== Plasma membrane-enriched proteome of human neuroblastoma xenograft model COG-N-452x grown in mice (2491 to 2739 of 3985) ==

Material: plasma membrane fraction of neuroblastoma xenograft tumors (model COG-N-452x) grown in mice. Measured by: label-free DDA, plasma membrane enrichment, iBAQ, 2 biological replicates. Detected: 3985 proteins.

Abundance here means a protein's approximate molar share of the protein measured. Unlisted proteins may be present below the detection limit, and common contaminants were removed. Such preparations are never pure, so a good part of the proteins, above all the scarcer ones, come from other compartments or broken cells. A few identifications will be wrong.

DNA polymerase delta subunit 2 (POLD2): 11 ppm, usual location: nucleus; Protein mono-ADP-ribosyltransferase PARP16 (PARP16): 11 ppm, usual location: endoplasmic reticulum; DNA mismatch repair protein Msh2 (MSH2): 11 ppm, usual location: nucleus and chromosome; Serine/threonine-protein phosphatase 5 (PPP5C): 11 ppm, usual location: nucleus and cytoplasm; Protein GPR108 (GPR108): 11 ppm, usual location: Golgi; Glycogen synthase kinase-3 alpha (GSK3A): 11 ppm; LanC-like protein 2 (LANCL2): 11 ppm, usual location: nucleus and cytoplasm; Mitochondrial Rho GTPase 1 (RHOT1): 11 ppm, usual location: mitochondrion; Alpha/beta hydrolase domain-containing protein 17A (ABHD17A): 11 ppm, usual location: cell membrane and endosome membrane; Lipase maturation factor 2 (LMF2): 11 ppm, usual location: endoplasmic reticulum; FERM domain-containing protein 5 (FRMD5): 11 ppm, usual location: membrane and cell junction; Islet cell autoantigen 1 (ICA1): 11 ppm, usual location: cytoplasm and cytosol; Putative peptidyl-tRNA hydrolase PTRHD1 (PTRHD1): 11 ppm; Clathrin light chain B (CLTB): 11 ppm, usual location: cytoplasmic vesicle membrane and membrane; Slit homolog 3 protein (SLIT3): 11 ppm, usual location: secreted; Beta-hexosaminidase subunit alpha (HEXA): 11 ppm, usual location: lysosome; 3'(2'),5'-bisphosphate nucleotidase 1 (BPNT1): 11 ppm; Peroxisomal acyl-coenzyme A oxidase 1 (ACOX1): 11 ppm, usual location: peroxisome; Protein kinase C-binding protein NELL2 (NELL2): 11 ppm, usual location: secreted; Small ribosomal subunit protein bS6m (MRPS6): 11 ppm, usual location: mitochondrion; Ubiquitin carboxyl-terminal hydrolase 7 (USP7): 11 ppm, usual location: nucleus and cytoplasm.
N-acetylglucosamine-1-phosphotransferase subunit gamma (GNPTG): 11 ppm, usual location: secreted and Golgi; Delta(24)-sterol reductase (DHCR24): 11 ppm, usual location: endoplasmic reticulum and Golgi; Wolframin (WFS1): 11 ppm, usual location: endoplasmic reticulum and cytoplasmic vesicle; Transmembrane protein 178B (TMEM178B): 11 ppm, usual location: membrane; ER membrane protein complex subunit 10 (EMC10): 11 ppm, usual location: endoplasmic reticulum and secreted; Sphingosine-1-phosphate lyase 1 (SGPL1): 11 ppm, usual location: endoplasmic reticulum; Heterogeneous nuclear ribonucleoprotein U-like protein 2 (HNRNPUL2): 11 ppm, usual location: nucleus; Secretagogin (SCGN): 11 ppm, usual location: cytoplasm and secreted; Myosin-14 (MYH14): 11 ppm; Transportin-2 (TNPO2): 11 ppm, usual location: cytoplasm and nucleus; Layilin (LAYN): 11 ppm, usual location: membrane; GPI ethanolamine phosphate transferase 2, catalytic subunit (PIGG): 11 ppm, usual location: endoplasmic reticulum; Putative protein-lysine deacylase ABHD14B (ABHD14B): 11 ppm, usual location: cytoplasm and nucleus; ARF GTPase-activating protein GIT1 (GIT1): 11 ppm, usual location: cytoplasm and synapse; Mitochondrial potassium channel (CCDC51): 11 ppm, usual location: mitochondrion; Consortin (CNST): 11 ppm, usual location: cell membrane and Golgi; FAD synthase (FLAD1): 11 ppm, usual location: mitochondrion and cytoplasm; MAGUK p55 subfamily member 2 (MPP2): 11 ppm, usual location: cytoplasm and cytoskeleton; 4-trimethylaminobutyraldehyde dehydrogenase (ALDH9A1): 11 ppm, usual location: cytoplasm and cytosol; Large ribosomal subunit protein uL24 (RPL26): 11 ppm, usual location: cytoplasm; Deoxyribose-phosphate aldolase (DERA): 11 ppm, usual location: cytoplasm and cytoplasmic granule.
Phosphatidylinositol 5-phosphate 4-kinase type-2 beta (PIP4K2B): 11 ppm, usual location: endoplasmic reticulum and cell membrane; Proline-rich AKT1 substrate 1 (AKT1S1): 11 ppm, usual location: cytoplasm and cytosol; UDP-N-acetylglucosamine--dolichyl-phosphate N-acetylglucosaminephosphotransferase (DPAGT1): 11 ppm, usual location: endoplasmic reticulum; Protein O-linked-mannose beta-1,4-N-acetylglucosaminyltransferase 2 (POMGNT2): 11 ppm, usual location: endoplasmic reticulum; Solute carrier family 41 member 3 (SLC41A3): 11 ppm, usual location: mitochondrion; Syndecan-2 (SDC2): 11 ppm, usual location: membrane; Polycystin-2 (PKD2): 11 ppm, usual location: cell projection and cilium membrane; Very long chain fatty acid elongase 6 (ELOVL6): 11 ppm, usual location: endoplasmic reticulum; Filamin-B (FLNB): 11 ppm, usual location: cytoplasm and cell cortex; Carbohydrate sulfotransferase 14 (CHST14): 11 ppm, usual location: Golgi; DNA primase small subunit (PRIM1): 10 ppm; Far upstream element-binding protein 2 (KHSRP): 10 ppm, usual location: nucleus and cytoplasm; Large ribosomal subunit protein mL43 (MRPL43): 10 ppm, usual location: mitochondrion; GTP-binding protein 1 (GTPBP1): 10 ppm, usual location: cytoplasm; Solute carrier family 49 member 4 (SLC49A4): 10 ppm, usual location: lysosome; Importin subunit alpha-5 (KPNA1): 10 ppm, usual location: cytoplasm and nucleus; Elongator complex protein 3 (ELP3): 10 ppm, usual location: cytoplasm and nucleus; Microtubule-associated protein 1 light chain 3 alpha (MAP1LC3A): 10 ppm, usual location: cytoplasmic vesicle and autophagosome membrane; Netrin receptor UNC5A (UNC5A): 10 ppm, usual location: cell membrane and membrane raft; Ras-related protein Rab-13 (RAB13): 10 ppm, usual location: cell membrane and cytoplasmic vesicle membrane; Ataxin-2 (ATXN2): 10 ppm, usual location: cytoplasm.
Dihydroxyacetone phosphate acyltransferase (GNPAT): 10 ppm, usual location: peroxisome; Long-chain fatty acid transport protein 1 (SLC27A1): 10 ppm, usual location: cell membrane and endomembrane system; Gap junction gamma-1 protein (GJC1): 10 ppm, usual location: cell membrane and cell junction; GTP:AMP phosphotransferase AK3, mitochondrial (AK3): 10 ppm, usual location: mitochondrion; Set1/Ash2 histone methyltransferase complex subunit ASH2 (ASH2L): 10 ppm, usual location: nucleus; Lysosomal cobalamin transport escort protein LMBD1 (LMBRD1): 10 ppm, usual location: endoplasmic reticulum and lysosome; Sialidase-3 (NEU3): 10 ppm, usual location: cell membrane and membrane; ADP-ribosylation factor GTPase-activating protein 1 (ARFGAP1): 10 ppm, usual location: cytoplasm and Golgi; Insulin receptor (INSR): 10 ppm, usual location: cell membrane and late endosome; Transgelin (TAGLN): 10 ppm, usual location: cytoplasm; 1-phosphatidylinositol 4,5-bisphosphate phosphodiesterase gamma-1 (PLCG1): 10 ppm, usual location: cell projection and lamellipodium; Carboxymethylenebutenolidase homolog (CMBL): 10 ppm, usual location: cytoplasm and cytosol; Tyrosine-protein kinase CSK (CSK): 10 ppm, usual location: cytoplasm and cell membrane; CAP-Gly domain-containing linker protein 3 (CLIP3): 10 ppm, usual location: cell membrane and cytoplasm; Rho-related BTB domain-containing protein 3 (RHOBTB3): 10 ppm, usual location: Golgi; Pre-mRNA 3'-end-processing factor FIP1 (FIP1L1): 10 ppm, usual location: nucleus; Mapk-regulated corepressor-interacting protein 1 (MCRIP1): 10 ppm, usual location: nucleus and cytoplasm; Vesicle transport through interaction with t-SNAREs homolog 1A (VTI1A): 10 ppm, usual location: cytoplasmic vesicle and Golgi; Neurolysin, mitochondrial (NLN): 10 ppm, usual location: mitochondrion and cytoplasm; Bifunctional arginine demethylase and lysyl-hydroxylase JMJD6 (JMJD6): 10 ppm, usual location: nucleus and nucleoplasm; Tyrosine-protein kinase Yes (YES1): 10 ppm, usual location: cell membrane and cytoplasm.
Vesicle transport protein SFT2B (SFT2D2): 10 ppm, usual location: membrane; Mitochondrial amidoxime-reducing component 1 (MTARC1): 10 ppm, usual location: mitochondrion and membrane; Mitochondrial carnitine/acylcarnitine carrier protein (SLC25A20): 10 ppm, usual location: mitochondrion; TBC1 domain family member 9B (TBC1D9B): 10 ppm, usual location: membrane; m-AAA protease-interacting protein 1, mitochondrial (MAIP1): 10 ppm, usual location: mitochondrion; Membralin (TMEM259): 10 ppm, usual location: endoplasmic reticulum; Protein C1orf43 (C1orf43): 10 ppm, usual location: membrane and Golgi; CLIP-associating protein 1 (CLASP1): 10 ppm, usual location: cytoplasm and cytoskeleton; Chronophin (PDXP): 10 ppm, usual location: cytoplasm and cytosol; Protein GREB1 (GREB1): 10 ppm, usual location: membrane; Kinesin-like protein KIF14 (KIF14): 10 ppm, usual location: nucleus and cytoplasm; Tyrosine--tRNA ligase, cytoplasmic (YARS1): 10 ppm, usual location: cytoplasm and nucleus; Epsilon-sarcoglycan (SGCE): 10 ppm, usual location: cell membrane and sarcolemma; MKI67 FHA domain-interacting nucleolar phosphoprotein (NIFK): 10 ppm, usual location: nucleus and nucleolus; Poly(A) polymerase alpha (PAPOLA): 10 ppm, usual location: cytoplasm and nucleus; Ceramide kinase (CERK): 10 ppm, usual location: cytoplasm and cell membrane; Alpha-N-acetylgalactosaminide alpha-2,6-sialyltransferase 3 (ST6GALNAC3): 10 ppm, usual location: Golgi; Radixin (RDX): 10 ppm, usual location: cell membrane and cytoplasm; Cytosolic Fe-S cluster assembly factor NUBP2 (NUBP2): 9.9 ppm, usual location: nucleus and cytoplasm; 26S proteasome non-ATPase regulatory subunit 5 (PSMD5): 9.9 ppm; Integrin alpha-2 (ITGA2): 9.9 ppm, usual location: membrane.
Magnesium transporter NIPA2 (NIPA2): 9.9 ppm, usual location: cell membrane and early endosome; tRNA N6-adenosine threonylcarbamoyltransferase (OSGEP): 9.9 ppm, usual location: cytoplasm and nucleus; Putative nucleotidyltransferase MAB21L1 (MAB21L1): 9.9 ppm, usual location: nucleus; Adipose-secreted signaling protein (ADISSP): 9.9 ppm, usual location: secreted; Exostosin-2 (EXT2): 9.9 ppm, usual location: Golgi and endoplasmic reticulum; PDZ domain-containing protein GIPC1 (GIPC1): 9.8 ppm, usual location: cytoplasm and membrane; Lymphokine-activated killer T-cell-originated protein kinase (PBK): 9.8 ppm; Biglycan (BGN): 9.8 ppm, usual location: secreted and extracellular space; Alpha-galactosidase A (GLA): 9.8 ppm, usual location: lysosome; Acidic fibroblast growth factor intracellular-binding protein (FIBP): 9.8 ppm, usual location: nucleus and endomembrane system; Myosin regulatory light chain 11 (MYL11): 9.7 ppm; Eukaryotic translation initiation factor 2A (EIF2A): 9.7 ppm; F-box only protein 22 (FBXO22): 9.7 ppm, usual location: cytoplasm and nucleus; Reticulocalbin-3 (RCN3): 9.7 ppm, usual location: endoplasmic reticulum; Neuroligin-3 (NLGN3): 9.7 ppm, usual location: cell membrane and synapse; Uncharacterized protein C11orf96 (C11orf96): 9.7 ppm, usual location: cytoplasm; Signal peptide peptidase-like 3 (SPPL3): 9.7 ppm, usual location: endoplasmic reticulum and Golgi; Coiled-coil domain-containing protein 90B, mitochondrial (CCDC90B): 9.6 ppm, usual location: mitochondrion; Protein mab-21-like 2 (MAB21L2): 9.6 ppm, usual location: nucleus and cytoplasm; Thioredoxin-dependent peroxide reductase, mitochondrial (PRDX3): 9.6 ppm, usual location: mitochondrion and cytoplasm; Alpha-ketoglutarate-dependent dioxygenase FTO (FTO): 9.6 ppm, usual location: nucleus and cytoplasm.
RNA-binding protein RO60 (RO60): 9.6 ppm, usual location: cytoplasm; CAP-Gly domain-containing linker protein 2 (CLIP2): 9.6 ppm, usual location: cytoplasm and cytoskeleton; U6 snRNA-associated Sm-like protein LSm7 (LSM7): 9.6 ppm, usual location: nucleus; Protein orai-2 (ORAI2): 9.6 ppm, usual location: cell membrane; tRNA (guanine(6)-N(2))-methyltransferase THUMP3 (THUMPD3): 9.6 ppm, usual location: cytoplasm; Synaptic vesicle glycoprotein 2B (SV2B): 9.6 ppm, usual location: cytoplasmic vesicle and secretory vesicle; GDNF family receptor alpha-3 (GFRA3): 9.6 ppm, usual location: cell membrane; Natural resistance-associated macrophage protein 2 (SLC11A2): 9.5 ppm, usual location: early endosome membrane and apical cell membrane; Beta-1,4-glucuronyltransferase 1 (B4GAT1): 9.5 ppm, usual location: Golgi; Glycerol-3-phosphate dehydrogenase, mitochondrial (GPD2): 9.5 ppm, usual location: mitochondrion; Excitatory amino acid transporter 1 (SLC1A3): 9.5 ppm, usual location: cell membrane; Large ribosomal subunit protein mL50 (MRPL50): 9.5 ppm, usual location: mitochondrion; Protein PBDC1 (PBDC1): 9.4 ppm; Aminopeptidase B (RNPEP): 9.4 ppm, usual location: secreted; Myosin-4 (MYH4): 9.4 ppm, usual location: cytoplasm and myofibril; Multivesicular body subunit 12B (MVB12B): 9.4 ppm, usual location: endosome and late endosome membrane; Protein ABHD14A (ABHD14A): 9.4 ppm, usual location: cytoplasm and membrane; Mitochondrial antiviral-signaling protein (MAVS): 9.3 ppm, usual location: mitochondrion and peroxisome; Nucleoporin p54 (NUP54): 9.3 ppm, usual location: nucleus and nuclear pore complex; ATP-dependent RNA helicase DDX42 (DDX42): 9.3 ppm, usual location: cytoplasm and nucleus; Acetyl-coenzyme A transporter 1 (SLC33A1): 9.3 ppm, usual location: endoplasmic reticulum.
Peptide deformylase, mitochondrial (PDF): 9.3 ppm, usual location: mitochondrion; Proteasome assembly chaperone 3 (PSMG3): 9.3 ppm; Ribosome biogenesis protein WDR12 (WDR12): 9.3 ppm, usual location: nucleus and nucleolus; DNA fragmentation factor subunit alpha (DFFA): 9.3 ppm, usual location: cytoplasm; Signal transducing adapter molecule 1 (STAM): 9.3 ppm, usual location: cytoplasm and early endosome membrane; Receptor-type tyrosine-protein phosphatase alpha (PTPRA): 9.3 ppm, usual location: cell membrane and cell junction; Interferon-induced, double-stranded RNA-activated protein kinase (EIF2AK2): 9.3 ppm, usual location: cytoplasm and nucleus; Protein transport protein Sec31A (SEC31A): 9.2 ppm, usual location: cytoplasm and cytoplasmic vesicle; E3 ubiquitin-protein ligase synoviolin (SYVN1): 9.2 ppm, usual location: endoplasmic reticulum; Spondin-1 (SPON1): 9.2 ppm, usual location: secreted and extracellular space; Peptidyl-prolyl cis-trans isomerase-like 1 (PPIL1): 9.2 ppm, usual location: nucleus; SAP domain-containing ribonucleoprotein (SARNP): 9.2 ppm, usual location: nucleus; Stromal interaction molecule 2 (STIM2): 9.2 ppm, usual location: endoplasmic reticulum; Palmitoyltransferase ZDHHC13 (ZDHHC13): 9.1 ppm, usual location: Golgi and cytoplasmic vesicle membrane; Phosphatidylserine lipase ABHD16A (ABHD16A): 9.1 ppm, usual location: membrane; Transcription factor BTF3 homolog 4 (BTF3L4): 9.1 ppm; Survival motor neuron protein (SMN1): 9.1 ppm, usual location: nucleus and gem; Adenylyl cyclase-associated protein 2 (CAP2): 9.1 ppm, usual location: cell membrane; Ribonuclease H2 subunit B (RNASEH2B): 9.1 ppm, usual location: nucleus; Palmitoyltransferase ZDHHC17 (ZDHHC17): 9.1 ppm, usual location: Golgi and cytoplasmic vesicle membrane; Neuroguidin (NGDN): 9.1 ppm, usual location: nucleus and nucleolus.
Aldehyde dehydrogenase family 16 member A1 (ALDH16A1): 9.1 ppm; Lysophospholipid acyltransferase LPCAT4 (LPCAT4): 9.1 ppm, usual location: endoplasmic reticulum; Tetraspanin-2 (TSPAN2): 9.1 ppm, usual location: membrane; SWI/SNF complex subunit SMARCC2 (SMARCC2): 9.1 ppm, usual location: nucleus; Ubiquitin-conjugating enzyme E2 Q1 (UBE2Q1): 9 ppm, usual location: nucleus and cell projection; Carboxy-terminal domain RNA polymerase II polypeptide A small phosphatase 1 (CTDSP1): 9 ppm, usual location: nucleus; Cell division cycle 5-like protein (CDC5L): 9 ppm, usual location: nucleus and cytoplasm; Large ribosomal subunit protein mL48 (MRPL48): 9 ppm, usual location: mitochondrion; Mitochondrial outer membrane protein SLC25A46 (SLC25A46): 9 ppm, usual location: mitochondrion; F-box only protein 7 (FBXO7): 9 ppm, usual location: cytoplasm and nucleus; GPN-loop GTPase 1 (GPN1): 9 ppm, usual location: cytoplasm and nucleus; Protein enabled homolog (ENAH): 9 ppm, usual location: cytoplasm and cytoskeleton; E3 ubiquitin-protein ligase TRIM32 (TRIM32): 9 ppm, usual location: cytoplasm and mitochondrion; N-terminal Xaa-Pro-Lys N-methyltransferase 1 (NTMT1): 9 ppm, usual location: nucleus; ATP-dependent DNA helicase Q1 (RECQL): 8.9 ppm, usual location: nucleus; Long-chain-fatty-acid--CoA ligase 4 (ACSL4): 8.9 ppm, usual location: mitochondrion and peroxisome; HLA class I histocompatibility antigen, A alpha chain (HLA-A): 8.9 ppm, usual location: cell membrane and endoplasmic reticulum; Protocadherin-16 (DCHS1): 8.9 ppm, usual location: cell membrane; Exosome complex component RRP41 (EXOSC4): 8.9 ppm, usual location: cytoplasm and nucleus; Inorganic pyrophosphatase 2, mitochondrial (PPA2): 8.9 ppm, usual location: mitochondrion; Neuronal acetylcholine receptor subunit beta-2 (CHRNB2): 8.9 ppm, usual location: synaptic cell membrane and cell membrane.
Large ribosomal subunit protein mL64 (GADD45GIP1): 8.8 ppm, usual location: mitochondrion and nucleus; Exosome complex exonuclease RRP44 (DIS3): 8.8 ppm, usual location: cytoplasm and nucleus; Mitochondrial import receptor subunit TOM34 (TOMM34): 8.8 ppm, usual location: cytoplasm and mitochondrion; C-Maf-inducing protein (CMIP): 8.8 ppm, usual location: nucleus and cytoplasm; Small nuclear ribonucleoprotein-associated protein N (SNRPN/SNRPB): 8.8 ppm, usual location: nucleus; Tubulin alpha-4A chain (TUBA4A): 8.8 ppm, usual location: cytoplasm and cytoskeleton; Protein regulator of cytokinesis 1 (PRC1): 8.8 ppm, usual location: nucleus and cytoplasm; Double-stranded RNA-binding protein Staufen homolog 1 (STAU1): 8.8 ppm, usual location: cytoplasm and rough endoplasmic reticulum; THUMP domain-containing protein 1 (THUMPD1): 8.8 ppm; V-type proton ATPase subunit d 2 (ATP6V0D2): 8.8 ppm; Signal peptidase complex catalytic subunit SEC11C (SEC11C): 8.8 ppm, usual location: endoplasmic reticulum; Vesicular acetylcholine transporter (SLC18A3): 8.8 ppm, usual location: cytoplasmic vesicle and secretory vesicle; Beta-adrenergic receptor kinase 1 (GRK2): 8.8 ppm, usual location: cytoplasm and cell membrane; Zinc-regulated GTPase metalloprotein activator 1A (ZNG1A/ZNG1B/ZNG1E/…): 8.7 ppm, usual location: nucleus; Transmembrane protein 245 (TMEM245): 8.7 ppm, usual location: membrane; Dual specificity protein phosphatase 12 (DUSP12): 8.7 ppm, usual location: nucleus and cytoplasm; Low-density lipoprotein receptor-related protein 8 (LRP8): 8.7 ppm, usual location: cell membrane and secreted; Dematin (DMTN): 8.7 ppm, usual location: cytoplasm and cytosol; Vacuolar protein sorting-associated protein 16 homolog (VPS16): 8.7 ppm, usual location: late endosome membrane and lysosome; RAD50-interacting protein 1 (RINT1): 8.7 ppm, usual location: cytoplasm and endoplasmic reticulum; Neuronal-specific septin-3 (SEPTIN3): 8.7 ppm, usual location: cytoplasm and cytoskeleton.
La-related protein 1 (LARP1): 8.7 ppm, usual location: cytoplasm and cytoplasmic granule; DNA ligase 3 (LIG3): 8.7 ppm, usual location: mitochondrion and nucleus; Ceramide synthase 1 (CERS1): 8.6 ppm, usual location: endoplasmic reticulum; Actin-related protein 10 (ACTR10): 8.6 ppm, usual location: cytoplasm and cytoskeleton; Clavesin-2 (CLVS2): 8.6 ppm, usual location: Golgi and cytoplasmic vesicle; ATP-dependent translocase ABCB1 (ABCB1): 8.6 ppm, usual location: cell membrane and apical cell membrane; Large ribosomal subunit protein uL16m (MRPL16): 8.6 ppm, usual location: mitochondrion; Proton-coupled amino acid transporter 1 (SLC36A1): 8.6 ppm, usual location: cell membrane and apical cell membrane; CLIP-associating protein 2 (CLASP2): 8.6 ppm, usual location: cytoplasm and cytoskeleton; Mitochondrial ornithine transporter 1 (SLC25A15): 8.6 ppm, usual location: mitochondrion; Neutral cholesterol ester hydrolase 1 (NCEH1): 8.5 ppm, usual location: cell membrane and microsome; CYFIP-related Rac1 interactor A (CYRIA): 8.5 ppm, usual location: membrane; Mitofusin-2 (MFN2): 8.5 ppm, usual location: mitochondrion; Trimeric intracellular cation channel type A (TMEM38A): 8.5 ppm, usual location: sarcoplasmic reticulum membrane and nucleus; Dipeptidyl peptidase 2 (DPP7): 8.5 ppm, usual location: lysosome and cytoplasmic vesicle; Ubiquitin-conjugating enzyme E2 R1 (CDC34): 8.5 ppm, usual location: cytoplasm and nucleus; Transmembrane protein 181 (TMEM181): 8.5 ppm, usual location: membrane; Vascular cell adhesion protein 1 (VCAM1): 8.5 ppm, usual location: cell membrane and secreted; Hepatocyte growth factor-regulated tyrosine kinase substrate (HGS): 8.5 ppm, usual location: cytoplasm and early endosome membrane; NudC domain-containing protein 3 (NUDCD3): 8.5 ppm; Integrin-linked kinase-associated serine/threonine phosphatase 2C (ILKAP): 8.4 ppm, usual location: cytoplasm.
N-alpha-acetyltransferase 15, NatA auxiliary subunit (NAA15): 8.4 ppm, usual location: cytoplasm and nucleus; Protein O-mannosyl-transferase TMTC3 (TMTC3): 8.4 ppm, usual location: membrane and endoplasmic reticulum; Splicing factor 3A subunit 3 (SF3A3): 8.4 ppm, usual location: nucleus; Cytochrome c oxidase assembly factor 7 (COA7): 8.4 ppm, usual location: mitochondrion; Negative elongation factor B (NELFB): 8.4 ppm, usual location: nucleus; IgLON family member 5 (IGLON5): 8.4 ppm, usual location: secreted; Rab-like protein 6 (RABL6): 8.4 ppm, usual location: cytoplasm and nucleus; Ubiquitin-conjugating enzyme E2 G1 (UBE2G1): 8.3 ppm; Exocyst complex component 7 (EXOC7): 8.3 ppm, usual location: cytoplasm and cytosol; Inositol 1,4,5-trisphosphate-gated calcium channel ITPR3 (ITPR3): 8.3 ppm, usual location: endoplasmic reticulum and cytoplasmic vesicle; Reticulon-4 receptor (RTN4R): 8.3 ppm, usual location: cell membrane and membrane raft; Sterol O-acyltransferase 1 (SOAT1): 8.2 ppm, usual location: endoplasmic reticulum; Casein kinase II subunit alpha' (CSNK2A2): 8.2 ppm, usual location: nucleus and cytoplasm; DNA topoisomerase 2-alpha (TOP2A): 8.2 ppm, usual location: cytoplasm and nucleus; 5'-AMP-activated protein kinase subunit beta-2 (PRKAB2): 8.2 ppm; CDK5 regulatory subunit-associated protein 3 (CDK5RAP3): 8.2 ppm, usual location: endoplasmic reticulum and cytoplasm; Anthrax toxin receptor 1 (ANTXR1): 8.2 ppm, usual location: cell membrane and cell projection; Sorting nexin-4 (SNX4): 8.2 ppm, usual location: early endosome membrane.